cox-19 (CHCH domain-containing protein), Caenorhabditis elegans

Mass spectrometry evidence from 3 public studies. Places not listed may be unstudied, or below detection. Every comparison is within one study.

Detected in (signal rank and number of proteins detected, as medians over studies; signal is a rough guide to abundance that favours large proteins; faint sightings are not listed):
* whole animal — no. 2800 of 4300 (1 study)
* whole organism — no. 3100 of 4500 (1 study)

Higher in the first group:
* soluble fraction of lysate from non-synchronized hsp-17 deletion Caenorhabditis elegans heated at 37 °C; added Sip1 vs no added chaperone: 1.8x (n=4)